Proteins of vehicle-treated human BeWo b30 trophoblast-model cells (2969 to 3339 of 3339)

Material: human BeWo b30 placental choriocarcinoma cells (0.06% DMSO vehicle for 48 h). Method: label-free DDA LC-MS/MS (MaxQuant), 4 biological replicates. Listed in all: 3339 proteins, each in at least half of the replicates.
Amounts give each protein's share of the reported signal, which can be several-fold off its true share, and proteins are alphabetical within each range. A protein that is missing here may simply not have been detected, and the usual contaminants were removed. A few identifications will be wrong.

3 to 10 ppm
AARSD1; ACD; AJUBA; ALAD; AMOTL2; ANKMY2; AP2A1; ARK2N; ARL6IP5; ARPC4; ARPIN; ASF1A; ASH2L; ATF2; BLOC1S5; BORCS6; BRD2; BST2; BYSL.
CACNA2D1; CAV1; CAVIN1; CCDC134; CCDC25; CD63; CDK4; CHMP2B; CHURC1; CIZ1; COBL; COL21A1; COX20; CRYZ; CWC25; DDX20; DNAJC19; ELOA; ERCC6.
ETHE1; EXOSC1; FDX2; FKBP7; FTL; G6PD; GAK; GBP2; GDI1; GIGYF1; GNL1; GOSR1; GTF3C1; GTPBP3; HADH; HDDC3; HM13; HMCES; HSF1.
ITSN2; KCTD15; LDLR; LGALS3BP; MEX3C; MLEC; MLLT1; MOCS2; MOGS; MRPL19; MRPL45; MTA1; MYH11; NAA20; NAV3; NCOA6; NDUFS2; NECAP2; NEDD1.
NIT1; NR2C2AP; NSF; NUP88; PAK4; PATJ; PDCL; PELP1; PGK2; PIK3C2A; PLEKHF1; PMM1; PPP1R9A; PRCP; PRIM1; PRNP; PTBP3; PUF60; RAB10.
RABGAP1L; RAP2B; RASSF2; RBM34; RBM6; RECQL4; RGS10; RNASEH2C; RP9; SARS2; SCO2; SETDB1; SHC1; SLBP; SLC39A10; SRGAP2; SS18L2; TANK; TARBP2.
TASOR2; TINAGL1; TLK2; TMEM30A; TMEM9; TRMT6; TRRAP; UBA6; UHRF1; UTP18; UXS1; VCAN; VGLL4; WDR26; ZNF106; ZNF143; ZNF511; ZNF598.

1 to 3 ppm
AAMDC; ABCE1; ABRAXAS2; ACADVL; ADD1; ADGRE5; AFF4; AGK; AHCYL2; ALDH18A1; ALDH9A1.
ANAPC7; ANKRD20A12P; ANKRD20A3P; AP3B1; ARHGAP21; ARID1B; ARIH1; ARIH2; ASNS; ASRGL1; ASXL3.
ATAD3A; ATP5PB; ATP6V1D; B4GALT3; BBX; BCL2L11; BET1L; BIN3; BPNT1; BTAF1; BUB1B.
C11orf52; C1orf174; C1orf21; CADM4; CASP2; CASP7; CBS; CCDC186; CCDC22; CCDC91; CDC37L1.
CDC73; CDCA7; CDK2; CELF1; CHCHD6; CNOT7; CNTRL; COL1A2; COL4A1; COMMD10; CORO7.
CTDSPL; DAPK3; DDX10; DDX27; DDX41; DNAJC5; EHMT2; EIF2B2; EIF3L; EIF4A3; ERBIN.
ERCC6L; ERICH1; ESPL1; EXOC7; FIGNL2; FILIP1L; FLII; GAN; GCDH; GFM1; GGPS1.
GINS1; GMEB1; GPX1; GTF2H5; GULP1; H2BC5; HAUS6; HEMK2; HLA-E; HNRNPUL2; HRAS.
HSPB1; IL6ST; IPO9; JCAD; KDM2B; KHDRBS3; L1TD1; LARP1B; LAS1L; LIN52; LRSAM1.
MACO1; MAP3K7; MASTL; MBIP; MCRIP2; MDN1; MGA; Mgu; MINK1; MRM1; MSL1.
MTHFS; MYO18A; MYO9B; NAGA; NAT10; NATD1; NBN; NCAPH2; NCOA3; NDUFA10; NDUFC1.
NFE2L3; NIN; NMRAL1; NMT1; NOL3; NOTCH3; OSBPL8; OSGEP; OTULIN; PAXIP1; PDE12.
PFKM; PHLDB1; PIK3C2B; PKP2; PLCB3; POLD2; PRMT1; PRR12; PSMD5; PTCD3; PTK2.
PURB; PVR; R3HDM1; RAB5B; RABGEF1; RALB; RBM45; RFX1; RGPD4; RILPL1; RNASEH2A.
RPL28; RRAS2; RUFY3; SASS6; SCPEP1; SCYL1; SEL1L; SELENOS; SERPINB8; SH3RF1; SIPA1L1.
SLC25A13; SMARCD1; SMU1; SPCS1; SPZ1; STK24; STX2; STXBP1; STXBP2; SUMF1; SUOX.
SUZ12; TACO1; TCF3; TEX10; TMPRSS11A; TMSB4X; TMT1A; TOM1L2; TP53BP2; TP53I3; TRIP12.
TSC22D4; TWF1; UGGT2; USP8; VCPIP1; VTI1A; WASH3P; WDR5; XPO5; Y-FGCZCont00284; ZC3HC1.
ZDHHC5; ZNF428; ZNF644; ZNRF2.

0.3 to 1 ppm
ACADSB; AEBP2; ASPH; C6orf132; CEP85L; COPA; CUL4B; DDX24; DHX29; EZH2; FXR2; HOMER3; HSPG2; INO80C; KIF27; LEMD3; MAPRE2; MIDEAS; NAA30; NHS; NUP155; PES1; PLEKHA7; PLOD3; PODXL; PPIP5K2; RASAL2; RUNX1.
SETD2; TEX264; TNRC6B; UACA; USP16; ZNF609.

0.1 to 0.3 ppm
CAVIN3; NF2; PSMD3.